== TG 18:2_22:5_16:1 ==

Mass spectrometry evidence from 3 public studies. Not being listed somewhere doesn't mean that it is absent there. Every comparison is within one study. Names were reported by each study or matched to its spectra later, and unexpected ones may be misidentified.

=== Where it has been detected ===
• blood plasma (Homo sapiens)  2 studies
• lung (Mus musculus)  1 study
• lung (Mus musculus with Mycobacterium tuberculosis)  1 study